Proteins captured by an Ap3A photoaffinity probe from Escherichia coli lysate, compared with beads alone

Diadenosine polyphosphates such as Ap3A occur in bacteria as well as in human cells and increase under stress. Wild-type E. coli grown in LB to late exponential phase were lysed. The lysate was incubated with a non-hydrolysable Ap3A analogue carrying a diazirine crosslinker and a desthiobiotin tag, then UV-irradiated, and probe-bound proteins were captured on streptavidin. The comparison is with beads incubated with lysate alone.

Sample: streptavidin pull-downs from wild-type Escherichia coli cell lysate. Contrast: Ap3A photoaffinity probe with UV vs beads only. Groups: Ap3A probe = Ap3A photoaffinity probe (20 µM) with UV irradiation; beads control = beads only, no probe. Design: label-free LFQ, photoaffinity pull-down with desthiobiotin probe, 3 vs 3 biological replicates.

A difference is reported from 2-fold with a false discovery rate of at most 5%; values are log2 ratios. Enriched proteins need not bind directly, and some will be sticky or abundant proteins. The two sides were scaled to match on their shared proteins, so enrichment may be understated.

Of 209 proteins tested, 44 were enriched.

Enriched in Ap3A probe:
nagB (Glucosamine-6-phosphate deaminase): +7.5, 3/3 agree, q=0.001; tdh (L-threonine 3-dehydrogenase): +5.5, 3/3 agree, q=0.0006; clpB (Chaperone protein ClpB): +5.3, 3/3 agree, q=0.03; pgk (Phosphoglycerate kinase): +5.1, 3/3 agree, q=0.0003; acs (Acetyl-coenzyme A synthetase): +4.8, 3/3 agree, q=0.02; folD (Bifunctional protein FolD): +3.9, 3/3 agree, q=0.005; pepQ (Xaa-Pro dipeptidase): +3.9, 3/3 agree, q=0.001; adhE (Bifunctional aldehyde-alcohol dehydrogenase AdhE): +3.8, 3/3 agree, q=0.02; icd (Isocitrate dehydrogenase [NADP]): +3.8, 3/3 agree, q=0.001; deoD (Purine nucleoside phosphorylase DeoD-type): +3.7, 3/3 agree, q=0.001; ftnA (Bacterial non-heme ferritin): +3.4, 3/3 agree, q=0.03; pyrB (Aspartate carbamoyltransferase catalytic subunit): +3.4, 3/3 agree, q=0.02; glnS (Glutamine--tRNA ligase): +3.3, 3/3 agree, q=0.001; gcvT (Aminomethyltransferase): +2.9, 3/3 agree, q=0.02; cysK (Cysteine synthase A): +2.9, 3/3 agree, q=0.001; maeB (NADP-dependent malic enzyme): +2.9, 3/3 agree, q=0.03; curA (NADPH-dependent curcumin reductase): +2.8, 3/3 agree, q=0.03; talB (Transaldolase B): +2.6, 3/3 agree, q=0.02.
cspC (Cold shock-like protein CspC): +2.6, 3/3 agree, q=0.02; malE (Maltose/maltodextrin-binding periplasmic protein): +2.5, 3/3 agree, q=0.005; glnA (Glutamine synthetase): +2.5, 3/3 agree, q=0.03; sucB (Dihydrolipoyllysine-residue succinyltransferase component of 2-oxoglutarate dehydrogenase complex): +2.5, 3/3 agree, q=0.04; tnaA (Tryptophanase): +2.3, 3/3 agree, q=0.008; fabA (3-hydroxydecanoyl-[acyl-carrier-protein] dehydratase): +2.2, 3/3 agree, q=0.02; paaY (Phenylacetic acid degradation protein PaaY): +2.0, 3/3 agree, q=0.04; gnd (6-phosphogluconate dehydrogenase, decarboxylating): +1.7, 3/3 agree, q=0.03.

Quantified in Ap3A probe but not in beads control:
cpdB (2',3'-cyclic-nucleotide 2'-phosphodiesterase/3'-nucleotidase): 3/3 replicates; serC (Phosphoserine aminotransferase): 3/3 replicates; qorA (Quinone oxidoreductase 1): 3/3 replicates; garR (2-hydroxy-3-oxopropionate reductase): 3/3 replicates; fmt (Methionyl-tRNA formyltransferase): 3/3 replicates; apt (Adenine phosphoribosyltransferase): 3/3 replicates; gldA (Glycerol dehydrogenase): 3/3 replicates; ydcS (Bifunctional polyhydroxybutyrate synthase / ABC transporter periplasmic binding protein): 3/3 replicates; ynjB (Protein YnjB): 3/3 replicates; dcd (dCTP deaminase): 3/3 replicates.
pqqL (Probable zinc protease PqqL): 3/3 replicates; tsaC (Threonylcarbamoyl-AMP synthase): 3/3 replicates; rfbD (dTDP-4-dehydrorhamnose reductase): 3/3 replicates; ssnA (Putative aminohydrolase SsnA): 3/3 replicates; dcp (Dipeptidyl carboxypeptidase): 3/3 replicates; folC (Dihydrofolate synthase/folylpolyglutamate synthase): 3/3 replicates; ubiD (3-octaprenyl-4-hydroxybenzoate carboxy-lyase): 3/3 replicates; gor (Glutathione reductase): 3/3 replicates.

Many of the enriched proteins are metabolic enzymes that use nucleotides or related cofactors. Examples are phosphoglycerate kinase (pgk), the AMP-forming acetyl-CoA synthetase (acs), glutamine--tRNA ligase (glnS), aspartate carbamoyltransferase (pyrB) and the purine-salvage enzymes deoD and apt. The AAA+ chaperone ClpB is also among the strongest hits.